VAT1, Enoyl reductase (ER) domain-containing protein, Felis catus

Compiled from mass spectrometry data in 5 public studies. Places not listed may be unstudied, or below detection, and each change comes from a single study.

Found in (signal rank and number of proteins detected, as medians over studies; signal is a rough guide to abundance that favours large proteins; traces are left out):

adipose tissue [#73 of 350 (1 study)]
connective tissue [#210 of 1800 (1 study)]
oocytes [#440 of 3200 (1 study)]
renal cortex [#420 of 2600 (1 study)]
blood serum [#380 of 1600 (1 study)]
renal medulla [#720 of 2400 (1 study)]
brain [#900 of 1300 (1 study)]